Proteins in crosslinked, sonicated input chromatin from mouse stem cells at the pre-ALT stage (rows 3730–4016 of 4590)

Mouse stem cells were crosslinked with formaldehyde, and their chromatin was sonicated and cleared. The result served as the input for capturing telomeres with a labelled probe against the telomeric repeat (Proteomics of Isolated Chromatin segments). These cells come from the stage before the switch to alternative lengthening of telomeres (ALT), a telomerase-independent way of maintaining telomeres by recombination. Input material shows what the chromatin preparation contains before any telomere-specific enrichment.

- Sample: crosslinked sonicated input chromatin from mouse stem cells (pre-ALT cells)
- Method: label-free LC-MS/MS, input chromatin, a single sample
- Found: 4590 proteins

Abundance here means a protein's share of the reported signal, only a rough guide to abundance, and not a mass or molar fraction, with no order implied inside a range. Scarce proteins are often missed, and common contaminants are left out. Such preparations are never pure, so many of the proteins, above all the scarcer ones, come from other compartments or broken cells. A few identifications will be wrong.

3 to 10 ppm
- Abcc1, Multidrug resistance-associated protein 1	annotated in: cell membrane and basolateral cell membrane
- Abi2, Abl interactor 2	annotated in: cell projection and lamellipodium
- Acadsb, Short/branched chain specific acyl-CoA dehydrogenase, mitochondrial	annotated in: mitochondrion
- Actr1a, Alpha-centractin	annotated in: cytoplasm and cytoskeleton
- Aftph, Aftiphilin	annotated in: cytoplasm and perinuclear region
- Agrn, Agrin	annotated in: synapse and cell membrane
- Aifm2, Ferroptosis suppressor protein 1	annotated in: lipid droplet and cell membrane
- Ak3, GTP:AMP phosphotransferase AK3, mitochondrial	annotated in: mitochondrion
- Akap13, A-kinase anchor protein 13	annotated in: cytoplasm and cytosol
- Alg11, GDP-Man:Man(3)GlcNAc(2)-PP-Dol alpha-1,2-mannosyltransferase	annotated in: endoplasmic reticulum
- Alg2, Alpha-1,3/1,6-mannosyltransferase ALG2	annotated in: endoplasmic reticulum
- Alyreffm17, Aly/REF export factor family member 11
- Amot, Angiomotin	annotated in: cell junction and tight junction
- Ank2, Ankyrin-2	annotated in: cytoplasm and cytoskeleton
- Ap1s1, AP-1 complex subunit sigma-1A	annotated in: Golgi and cytoplasmic vesicle membrane
- Apeh, Acylamino-acid-releasing enzyme	annotated in: cytoplasm
- Arhgap12, Rho GTPase-activating protein 12
- Arhgap32, Rho GTPase-activating protein 32	annotated in: postsynaptic density and cell projection
- Arhgap5, Rho GTPase-activating protein 5	annotated in: cytoplasm and cell membrane
- Arhgap8, Rho GTPase-activating protein 8
- Arid3b, AT-rich interactive domain-containing protein 3B	annotated in: nucleus
- Arid4a, AT-rich interactive domain-containing protein 4A	annotated in: nucleus
- Arxes2/Arxes1, Adipocyte-related X-chromosome expressed sequence 2	annotated in: endoplasmic reticulum
- Ate1, Arginyl-tRNA--protein transferase 1	annotated in: nucleus and cytoplasm
- Atf7ip, Activating transcription factor 7-interacting protein 1	annotated in: nucleus
- Atg2a, Autophagy-related protein 2 homolog A	annotated in: preautophagosomal structure membrane and lipid droplet
- Atg5, Autophagy protein 5	annotated in: cytoplasm and preautophagosomal structure membrane
- Atp6v1d, V-type proton ATPase subunit D	annotated in: membrane and cytoplasmic vesicle
- Atp7a, Copper-transporting ATPase 1	annotated in: Golgi and cell membrane
- Bag1, BAG family molecular chaperone regulator 1	annotated in: nucleus and cytoplasm
- Becn1, Beclin-1	annotated in: cytoplasm and Golgi
- Bicd2, Protein bicaudal D homolog 2	annotated in: Golgi and cytoplasm
- Bles03, UPF0696 protein C11orf68 homolog
- Bltp2, Bridge-like lipid transfer protein family member 2	annotated in: cell membrane and endoplasmic reticulum
- Brcc3, Lys-63-specific deubiquitinase BRCC36	annotated in: nucleus and cytoplasm
- Brd9, Bromodomain-containing protein 9	annotated in: nucleus
- Ccdc91, Coiled-coil domain-containing protein 91	annotated in: membrane and Golgi
- Ccna2, Cyclin-A2	annotated in: nucleus and cytoplasm
- Ccnt2, Cyclin-T2	annotated in: cytoplasm and perinuclear region
- Cdk17/Cdk18, Cyclin-dependent kinase 17
- Cenpq, Centromere protein Q	annotated in: nucleus and chromosome
- Cenpt, Centromere protein T	annotated in: nucleus and chromosome
- Chd7, Chromodomain-helicase-DNA-binding protein 7	annotated in: nucleus
- Chek2, Serine/threonine-protein kinase Chk2	annotated in: nucleus and pml body
- Chtf18, Chromosome transmission fidelity protein 18 homolog	annotated in: nucleus
- Ciao1, Probable cytosolic iron-sulfur protein assembly protein CIAO1	annotated in: cytoplasm
- Clspn, Claspin	annotated in: nucleus
- Cog8, Conserved oligomeric Golgi complex subunit 8	annotated in: Golgi
- Cst3, Cystatin-C	annotated in: secreted
- Cxxc5, CXXC-type zinc finger protein 5	annotated in: nucleus and cytoplasm
- Czib, CXXC motif containing zinc binding protein
- Dcaf11, DDB1- and CUL4-associated factor 11
- Dcxr, L-xylulose reductase	annotated in: membrane and apical cell membrane
- Ddx59, Probable ATP-dependent RNA helicase DDX59	annotated in: cytoplasm and nucleus
- Depdc7, DEP domain-containing protein 7
- Dera, Deoxyribose-phosphate aldolase	annotated in: cytoplasm and cytoplasmic granule
- Dgat1, Diacylglycerol O-acyltransferase 1	annotated in: endoplasmic reticulum
- Dhx32, Putative pre-mRNA-splicing factor ATP-dependent RNA helicase DHX32	annotated in: nucleus and mitochondrion
- Diaph3, Protein diaphanous homolog 3	annotated in: cytoplasm and nucleus
- Dmxl1, DmX-like protein 1
- Dnajb12, DnaJ homolog subfamily B member 12	annotated in: endoplasmic reticulum and nucleus
- Dnajc3, DnaJ homolog subfamily C member 3	annotated in: endoplasmic reticulum
- Dnm3, Dynamin-3	annotated in: cytoplasm and cytoskeleton
- Dpm1, Dolichol-phosphate mannosyltransferase subunit 1	annotated in: endoplasmic reticulum
- DSCC1, Sister chromatid cohesion protein DCC1	annotated in: nucleus
- Dtl, Denticleless protein homolog	annotated in: nucleus and cytoplasm
- Dynlrb1, Dynein light chain roadblock-type 1	annotated in: cytoplasm and cytoskeleton
- Dyrk1a, Dual specificity tyrosine-phosphorylation-regulated kinase 1A	annotated in: nucleus
- Eef1akmt1, EEF1A lysine methyltransferase 1	annotated in: cytoplasm
- Ei24, Etoposide-induced protein 2.4	annotated in: nucleus and cytoplasm
- Eloa, Elongin-A	annotated in: nucleus
- Epn1/Epn3, Epsin-1	annotated in: cytoplasm and cell membrane
- Ercc6, DNA excision repair protein ERCC-6	annotated in: nucleus and chromosome
- Exoc6b, Exocyst complex component 6B
- Fam118b, Protein FAM118B	annotated in: nucleus and cajal body
- Fam76a, Protein FAM76A
- Fars2, Phenylalanine--tRNA ligase, mitochondrial	annotated in: mitochondrion
- Fbxo15, F-box only protein 15
- Fbxo5, F-box only protein 5	annotated in: nucleus and cytoplasm
- Fcsk, L-fucose kinase
- Fgd1, FYVE, RhoGEF and PH domain-containing protein 1	annotated in: cytoplasm and cell projection
- Fhip2b, FHF complex subunit HOOK-interacting protein 2B
- Fignl1, Fidgetin-like protein 1	annotated in: nucleus and cytoplasm
- Fkbp10, Peptidyl-prolyl cis-trans isomerase FKBP10	annotated in: endoplasmic reticulum
- Foxk1, Forkhead box protein K1	annotated in: nucleus and cytoplasm
- FPPCON_ENSBTAP00000024466
- Fry, Protein furry homolog	annotated in: cytoplasm and cytoskeleton
- Fut8, Alpha-(1,6)-fucosyltransferase	annotated in: Golgi
- Galnt2, Polypeptide N-acetylgalactosaminyltransferase 2	annotated in: Golgi and secreted
- Gemin6, Gem-associated protein 6	annotated in: nucleus and nucleoplasm
- Ghitm, Growth hormone-inducible transmembrane protein	annotated in: mitochondrion
- Gigyf1, GRB10-interacting GYF protein 1
- Glrx5, Glutaredoxin-related protein 5, mitochondrial	annotated in: mitochondrion
- Gnai3, Guanine nucleotide-binding protein G(i) subunit alpha-3	annotated in: cytoplasm and cell membrane
- Gse1, Genetic suppressor element 1
- H1-0, Histone H1.0	annotated in: nucleus and chromosome
- Haus3, HAUS augmin-like complex subunit 3	annotated in: cytoplasm and cytoskeleton
- Haus6, HAUS augmin-like complex, subunit 6
- Hck, Tyrosine-protein kinase HCK	annotated in: cytoplasmic vesicle and secretory vesicle
- Hdhd2, Haloacid dehalogenase-like hydrolase domain-containing protein 2
- Hrob, Homologous recombination OB-fold protein	annotated in: nucleus and chromosome
- Hscb, Iron-sulfur cluster co-chaperone protein HscB	annotated in: cytoplasm and mitochondrion
- Iah1, Isoamyl acetate-hydrolyzing esterase 1 homolog
- Icam1, Intercellular adhesion molecule 1	annotated in: membrane
- Ifrd1, Interferon-related developmental regulator 1
- Ift172, Intraflagellar transport protein 172 homolog	annotated in: cell projection and cilium
- Ift22, Intraflagellar transport protein 22 homolog	annotated in: cell projection and cilium
- Ikbip, Inhibitor of nuclear factor kappa-B kinase-interacting protein	annotated in: endoplasmic reticulum
- Ipo13, Importin-13	annotated in: cytoplasm and nucleus
- Irf2bp2, Interferon regulatory factor 2-binding protein 2	annotated in: cytoplasm and nucleus
- Jpt1, Jupiter microtubule associated homolog 1	annotated in: nucleus and cytoplasm
- Kansl2, KAT8 regulatory NSL complex subunit 2	annotated in: nucleus and mitochondrion
- Kbtbd8, Kelch repeat and BTB domain-containing protein 8	annotated in: cytoplasm and cytoskeleton
- Kdm4a, Lysine-specific demethylase 4A	annotated in: nucleus
- Kdm5a, Lysine-specific demethylase 5A	annotated in: nucleus and nucleolus
- Kdm6b, Lysine-specific demethylase 6B	annotated in: nucleus
- Kif7, Kinesin-like protein KIF7	annotated in: cell projection and cilium
- Klf4, Krueppel-like factor 4	annotated in: nucleus and cytoplasm
- Lamb2, Laminin subunit beta-2	annotated in: secreted and extracellular space
- Lars2, Probable leucine--tRNA ligase, mitochondrial	annotated in: mitochondrion
- Limk2, LIM domain kinase 2	annotated in: cytoplasm and cytoskeleton
- Lpl, Lipoprotein lipase	annotated in: cell membrane and secreted
- Lrch2, Leucine-rich repeat and calponin homology domain-containing protein 2
- Lrch4, Leucine-rich repeat and calponin homology domain-containing protein 4	annotated in: cell membrane
- Lsm2, U6 snRNA-associated Sm-like protein LSm2	annotated in: nucleus
- M6pr, Cation-dependent mannose-6-phosphate receptor	annotated in: lysosome
- Man2c1, Alpha-mannosidase 2C1	annotated in: cytoplasm
- Map1lc3b/Map1lc3a, Microtubule-associated protein 1 light chain 3 beta	annotated in: cytoplasmic vesicle and autophagosome membrane
- Mapk8, Mitogen-activated protein kinase 8	annotated in: cytoplasm and nucleus
- Mapk9, Mitogen-activated protein kinase 9	annotated in: cytoplasm and nucleus
- Mars2, Methionine--tRNA ligase, mitochondrial	annotated in: mitochondrion
- Mbnl2/Mbnl1, Muscleblind-like protein 2	annotated in: nucleus and cytoplasm
- Mdp1, Magnesium-dependent phosphatase 1
- Med1, Mediator of RNA polymerase II transcription subunit 1	annotated in: nucleus
- Med27, Mediator of RNA polymerase II transcription subunit 27	annotated in: nucleus
- Med4, Mediator of RNA polymerase II transcription subunit 4	annotated in: nucleus
- Mgst3, Glutathione S-transferase 3, mitochondrial	annotated in: mitochondrion
- Mitd1, MIT domain-containing protein 1	annotated in: late endosome membrane and midbody
- Mms22l, Protein MMS22-like	annotated in: nucleus and chromosome
- Mob1a/Mob1b, MOB kinase activator 1A
- Morc1, MORC family CW-type zinc finger protein 1	annotated in: nucleus
- Mroh1, Maestro heat-like repeat-containing protein family member 1	annotated in: lysosome
- Mrpl3, Large ribosomal subunit protein uL3m	annotated in: mitochondrion
- Mrpl32, Large ribosomal subunit protein bL32m	annotated in: mitochondrion
- Msh3, DNA mismatch repair protein Msh3
- Mtbp, Mdm2-binding protein
- Mtch1, Mitochondrial carrier homolog 1	annotated in: mitochondrion
- Mtmr14, Phosphatidylinositol-3,5-bisphosphate 3-phosphatase MTMR14	annotated in: cytoplasm
- Mtnap1, Mitochondrial nucleoid-associated protein 1	annotated in: mitochondrion
- Mtnd4, NADH-ubiquinone oxidoreductase chain 4	annotated in: mitochondrion
- Naf1, H/ACA ribonucleoprotein complex non-core subunit NAF1	annotated in: cytoplasm and nucleus
- Napg, Gamma-soluble NSF attachment protein	annotated in: membrane and Golgi
- Nav2
- Naxe, NAD(P)H-hydrate epimerase	annotated in: mitochondrion and secreted
- Ncapg2, Condensin-2 complex subunit G2	annotated in: nucleus
- Ncaph2, Condensin-2 complex subunit H2	annotated in: nucleus
- Nde1, Nuclear distribution protein nudE homolog 1	annotated in: cytoplasm and cytoskeleton
- Ndufaf2, NADH dehydrogenase [ubiquinone] 1 alpha subcomplex assembly factor 2	annotated in: mitochondrion
- Ndufb9, NADH dehydrogenase [ubiquinone] 1 beta subcomplex subunit 9	annotated in: mitochondrion
- Ndufs4, NADH dehydrogenase [ubiquinone] iron-sulfur protein 4, mitochondrial	annotated in: mitochondrion
- Necap1, Adaptin ear-binding coat-associated protein 1	annotated in: cytoplasmic vesicle and clathrin-coated vesicle membrane
- Nek1, Serine/threonine-protein kinase Nek1	annotated in: nucleus and cytoplasm
- Nes, Nestin
- Nhsl3, NHS-like protein 3
- Nsmce4a, Non-structural maintenance of chromosomes element 4
- Ntan1, Protein N-terminal asparagine amidohydrolase	annotated in: cytoplasm
- Ntpcr, Cancer-related nucleoside-triphosphatase homolog
- Nxf7, Nuclear RNA export factor 7
- Ogfod3, 2-oxoglutarate and iron-dependent oxygenase domain-containing protein 3	annotated in: membrane
- Osbpl11/Osbpl10, Oxysterol-binding protein-related protein 11	annotated in: late endosome membrane and Golgi
- Oxnad1, Oxidoreductase NAD-binding domain-containing protein 1
- Paip1, Polyadenylate-binding protein-interacting protein 1	annotated in: cytoplasm
- Pals1, Protein PALS1	annotated in: Golgi and cell membrane
- Paox, Peroxisomal N(1)-acetyl-spermine/spermidine oxidase	annotated in: peroxisome and cytoplasm
- Patz1, POZ (BTB) and AT hook-containing zinc finger 1	annotated in: nucleus
- Pccb, Propionyl-CoA carboxylase beta chain, mitochondrial	annotated in: mitochondrion
- Pdzd11, PDZ domain-containing protein 11	annotated in: cytoplasm and cell junction
- Phactr4, Phosphatase and actin regulator 4	annotated in: cytoplasm and cell projection
- Phkb, Phosphorylase b kinase regulatory subunit beta	annotated in: cell membrane
- Phlda2, Pleckstrin homology-like domain family A member 2	annotated in: cytoplasm and membrane
- Pi4k2a, Phosphatidylinositol 4-kinase type 2-alpha	annotated in: Golgi and membrane raft
- Pi4kb, Phosphatidylinositol 4-kinase beta	annotated in: endomembrane system and mitochondrion
- Pias4, E3 SUMO-protein ligase PIAS4	annotated in: nucleus and pml body
- Pkp4, Plakophilin-4	annotated in: cell junction and desmosome
- Plcd1, 1-phosphatidylinositol 4,5-bisphosphate phosphodiesterase delta-1
- Plcd3, 1-phosphatidylinositol 4,5-bisphosphate phosphodiesterase delta-3	annotated in: membrane and cytoplasm
- Plch1, 1-phosphatidylinositol 4,5-bisphosphate phosphodiesterase eta-1	annotated in: cytoplasm and membrane
- Plekha1, Pleckstrin homology domain-containing family A member 1	annotated in: cytoplasm and cell membrane
- Pm20d1, N-fatty-acyl-amino acid synthase/hydrolase PM20D1	annotated in: secreted
- Polr3d, DNA-directed RNA polymerase III subunit RPC4	annotated in: nucleus
- Ppfibp1, Liprin-beta-1	annotated in: cytoplasm and cell cortex
- Ppil2, RING-type E3 ubiquitin-protein ligase PPIL2	annotated in: nucleus
- Ppp1r21, Protein phosphatase 1 regulatory subunit 21	annotated in: early endosome
- Ppp6r1, Serine/threonine-protein phosphatase 6 regulatory subunit 1	annotated in: cytoplasm
- Prcp, Lysosomal Pro-X carboxypeptidase	annotated in: lysosome
- Prodh, Proline dehydrogenase 1, mitochondrial	annotated in: mitochondrion
- Prorp, Mitochondrial ribonuclease P catalytic subunit	annotated in: mitochondrion
- Prpf18, Pre-mRNA-splicing factor 18	annotated in: nucleus
- Prr12, Proline-rich protein 12	annotated in: nucleus and postsynaptic density
- Prxl2b, Prostamide/prostaglandin F synthase	annotated in: cytoplasm and cytosol
- Ptcd1, Pentatricopeptide repeat-containing protein 1, mitochondrial	annotated in: mitochondrion
- Ptgfrn, Prostaglandin F2 receptor negative regulator	annotated in: endoplasmic reticulum and Golgi
- Ptprf, Receptor-type tyrosine-protein phosphatase F	annotated in: membrane
- Pycr1, Pyrroline-5-carboxylate reductase 1, mitochondrial	annotated in: mitochondrion
- Q6PIU9, Uncharacterized protein FLJ45252 homolog
- Q91V76, Ester hydrolase C11orf54 homolog	annotated in: nucleus and cytoplasm
- Qrsl1, Glutamyl-tRNA(Gln) amidotransferase subunit A, mitochondrial	annotated in: mitochondrion
- Rab27a, Ras-related protein Rab-27A	annotated in: membrane and melanosome
- Rad23a, UV excision repair protein RAD23 homolog A	annotated in: nucleus
- Rad51b, DNA repair protein RAD51 homolog 2	annotated in: nucleus
- Rars2, Probable arginine--tRNA ligase, mitochondrial	annotated in: mitochondrion
- Rhbdf2, Inactive rhomboid protein 2	annotated in: endoplasmic reticulum
- Rigi, Antiviral innate immune response receptor RIG-I	annotated in: cytoplasm and cell projection
- Riok3, Serine/threonine-protein kinase RIO3	annotated in: cytoplasm
- Rlf, Rearranged L-myc fusion sequence
- Rnf113a2, Ring finger protein 113A2
- Rnf216, E3 ubiquitin-protein ligase RNF216	annotated in: cytoplasm and cytoplasmic vesicle
- Rnpc3, RNA-binding region-containing protein 3	annotated in: nucleus
- Rpp30, Ribonuclease P protein subunit p30	annotated in: nucleus and nucleolus
- Rps6ka5, Ribosomal protein S6 kinase alpha-5	annotated in: nucleus
- Rreb1, Ras-responsive element-binding protein 1	annotated in: nucleus
- Rsbn1l, Round spermatid basic protein 1-like
- Saal1, Protein SAAL1	annotated in: nucleus
- Sacs, Sacsin	annotated in: cytoplasm
- Sbf1, Myotubularin-related protein 5	annotated in: cytoplasm and perinuclear region
- Scyl1, N-terminal kinase-like protein	annotated in: cytoplasm and cytoskeleton
- Sdhc, Succinate dehydrogenase cytochrome b560 subunit, mitochondrial	annotated in: mitochondrion
- Sema4b, Semaphorin-4B	annotated in: membrane
- Sfxn3, Sideroflexin-3	annotated in: mitochondrion
- Sh3bp1, SH3 domain-binding protein 1	annotated in: cell projection and cell junction
- Sik3, Serine/threonine-protein kinase SIK3	annotated in: cytoplasm
- Slc27a3, Long-chain fatty acid transport protein 3	annotated in: mitochondrion
- Slc35e1, Solute carrier family 35 member E1	annotated in: membrane
- Slc38a10, Solute carrier family 38 member 10	annotated in: membrane
- Smarcc2, SWI/SNF complex subunit SMARCC2	annotated in: nucleus
- Smtnl2, Smoothelin-like protein 2
- Smyd3, Histone-lysine N-methyltransferase SMYD3	annotated in: cytoplasm and nucleus
- Soat1, Sterol O-acyltransferase 1	annotated in: endoplasmic reticulum
- Spata31h1, SPATA31 subfamily H member 1
- Spats2, Spermatogenesis-associated serine-rich protein 2	annotated in: cytoplasm
- Spen, Msx2-interacting protein	annotated in: nucleus
- Spice1, Spindle and centriole-associated protein 1	annotated in: cytoplasm and cytoskeleton
- Strn, Striatin	annotated in: cytoplasm and membrane
- Syce1, Synaptonemal complex central element protein 1	annotated in: nucleus and chromosome
- Szrd1, SUZ RNA-binding domain-containing
- Taf12, Transcription initiation factor TFIID subunit 12	annotated in: nucleus
- Tasor2, Protein TASOR 2
- Tatdn2, TatD DNase domain containing 2
- Tbc1d1, TBC1 domain family member 1	annotated in: nucleus
- Tbc1d10a, TBC1 domain family member 10A	annotated in: cell projection and microvillus
- Tbc1d10b, TBC1 domain family member 10B	annotated in: cytoplasm
- Terf2ip, Telomeric repeat-binding factor 2-interacting protein 1	annotated in: nucleus and cytoplasm
- Tinf2, TERF1-interacting nuclear factor 2	annotated in: nucleus and chromosome
- Tjap1, Tight junction-associated protein 1	annotated in: Golgi and cell junction
- Tle1, Transducin-like enhancer protein 1	annotated in: nucleus and cytoplasm
- Tmco6, Transmembrane and coiled-coil domain-containing protein 6	annotated in: membrane
- Tmed1, Transmembrane emp24 domain-containing protein 1	annotated in: cell membrane and endoplasmic reticulum
- Tmem131, Transmembrane protein 131	annotated in: membrane
- Tmem201, Transmembrane protein 201	annotated in: nucleus
- Tmf1, TATA element modulatory factor	annotated in: cytoplasm and nucleus
- Top3a, DNA topoisomerase 3-alpha	annotated in: mitochondrion
- Tor1b, Torsin-1B	annotated in: endoplasmic reticulum and nucleus
- Trim32, E3 ubiquitin-protein ligase TRIM32	annotated in: cytoplasm
- Trip4, Activating signal cointegrator 1	annotated in: nucleus and cytoplasm
- Trmt10a, tRNA methyltransferase 10 homolog A	annotated in: nucleus and nucleolus
- Tsnax, Translin-associated protein X	annotated in: cytoplasm and perinuclear region
- Ube2s, Ubiquitin-conjugating enzyme E2 S
- Ubr2, E3 ubiquitin-protein ligase UBR2	annotated in: nucleus and chromosome
- Ubxn6, UBX domain-containing protein 6	annotated in: cytoplasm and cytosol
- Ugp2, UTP--glucose-1-phosphate uridylyltransferase	annotated in: cytoplasm
- Utp14b, U3 small nucleolar RNA-associated protein 14 homolog B	annotated in: nucleus and nucleolus
- Vps13a, Intermembrane lipid transfer protein VPS13A	annotated in: mitochondrion and endoplasmic reticulum
- Vps18, Vacuolar protein sorting-associated protein 18 homolog	annotated in: late endosome membrane and lysosome
- Vps50, Syndetin	annotated in: recycling endosome and membrane
- Vwa8, von Willebrand factor A domain-containing protein 8	annotated in: mitochondrion
- Wwc2, Protein WWC2	annotated in: cytoplasm and cytosol
- Yrdc, Threonylcarbamoyl-AMP synthase	annotated in: cytoplasm and mitochondrion
- Zc2hc1a, Zinc finger C2HC domain-containing protein 1A
- Zc3h7b, Zinc finger CCCH type containing 7B
- Zfp869, Zinc finger protein 869
- Zfp978, Zinc finger protein 978
- Zgpat, Zinc finger CCCH-type with G patch domain-containing protein	annotated in: nucleus
- Znf24, Zinc finger protein 24	annotated in: nucleus
- Znf346, Zinc finger protein 346	annotated in: nucleus and nucleolus
- Znf511, Zinc finger protein 511	annotated in: nucleus
- Znf655, Zinc finger protein 655	annotated in: nucleus
- Zzz3, ZZ-type zinc finger-containing protein 3	annotated in: nucleus